PF3D7_1124300 – Uncharacterized protein in Plasmodium falciparum

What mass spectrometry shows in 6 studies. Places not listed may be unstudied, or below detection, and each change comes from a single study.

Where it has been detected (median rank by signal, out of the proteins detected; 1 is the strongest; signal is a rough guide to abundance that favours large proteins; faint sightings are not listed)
- gametocytes | #720 of 4300 (1 study)
- asexual blood stage (Plasmodium falciparum with Homo sapiens) | #1300 of 5900 (1 study)
- cultured cells | #1200 of 3800 (2 studies, 860 to 1500)
- cultured cells (Plasmodium falciparum with Homo sapiens) | #1300 of 2500 (1 study)

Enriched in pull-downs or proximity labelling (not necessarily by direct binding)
- BDP1-GFP pull-down vs control beads — GFP-trap pull-downs from nuclear extract of mixed-stage asexual Plasmodium falciparum 3D7 parasites — 100× (n=4)
- TAF1/BDP5-GFP pull-down vs control beads — GFP-trap pull-downs from nuclear extract of mixed-stage asexual Plasmodium falciparum 3D7 parasites — 4× (n=4)
- PF3D7_0306100-GFP pull-down vs control beads — GFP-trap pull-downs from nuclear extract of mixed-stage asexual Plasmodium falciparum 3D7 parasites — 10× (n=4)
- PF3D7_1225200-GFP pull-down vs control beads — GFP-trap pull-downs from nuclear extract of mixed-stage asexual Plasmodium falciparum 3D7 parasites — 5.9× (n=4); this study has 5 more such comparisons
- PfSAMS-GFP-BirA pull-down vs wild-type NF54 control pull-down — streptavidin pull-downs from schizont-stage Plasmodium falciparum NF54 parasites cultured in human erythrocytes — quantified only in PfSAMS BioID (n=3)